RPL19C Large ribosomal subunit protein eL19y in Arabidopsis thaliana

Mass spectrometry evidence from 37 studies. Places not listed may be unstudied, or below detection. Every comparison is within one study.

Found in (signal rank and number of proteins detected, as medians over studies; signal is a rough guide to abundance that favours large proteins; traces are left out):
* embryo [no. 200 of 1900 (1 study)]
* cultured cells [no. 320 of 3500 (3 studies, 250 to 1400)]
* mature pollen [no. 350 of 3700 (1 study)]
* cell suspension culture [no. 510 of 4800 (1 study)]
* seedling (Arabidopsis thaliana with Actinacidiphila bryophytorum) [no. 710 of 2400 (1 study)]
* whole plant [no. 1100 of 4600 (5 studies, 630 to 2300)]
* seedling (Arabidopsis thaliana with Actinacidiphila cocklensis) [no. 830 of 2400 (1 study)]
* leaf [no. 1200 of 3200 (4 studies, 410 to 2200)]
* rosette [no. 1400 of 3800 (3 studies, 740 to 2100)]
* root [no. 2200 of 6600 (5 studies, 1900 to 2900)]
* seedling [no. 2300 of 4700 (10 studies, middle half 1900 to 2600)]
* shoot [no. 2800 of 6000 (3 studies, 2600 to 2900)]

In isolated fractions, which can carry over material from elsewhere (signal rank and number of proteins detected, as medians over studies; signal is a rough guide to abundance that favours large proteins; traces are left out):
* leaf, membranes [no. 590 of 2600 (1 study)]
* root, plasma membrane [no. 900 of 4800 (1 study)]
* cultured cells, clathrin-coated vesicles [no. 770 of 3400 (1 study)]

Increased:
* proUBQ10::sfGFP-MfnG (OMY-producing) vs wild type — shoots of 14-day-old Arabidopsis thaliana seedlings grown on MS Gelzan plates — 1.6x (n=3)

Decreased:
* light-grown vs dark-grown — Arabidopsis thaliana cell suspension cultures — 1.5x (n=4)
* nitrogen starvation vs control with nitrogen, in atg7 knockout — Arabidopsis thaliana plants — 3.4x (n=4)
* nitrogen starvation vs control with nitrogen, in atg8 nine-gene mutant — Arabidopsis thaliana plants — 1.7x (n=4)

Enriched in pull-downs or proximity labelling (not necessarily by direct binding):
* RPL18 pull-down vs Col-0 control — immunoprecipitates from mitochondria-enriched fractions of Arabidopsis thaliana seedlings — quantified only in RPL18 IP (n=2)
* ERC1-TurboID pull-down vs TurboID alone — streptavidin pull-downs of biotinylated proteins from Arabidopsis thaliana seedlings expressing TurboID — 3.3x (n=3)
* RSB-TurboID pull-down vs YFP-TurboID control — streptavidin pull-downs from biotin-treated Arabidopsis thaliana seedlings expressing TurboID fusions — 2.7x (n=3)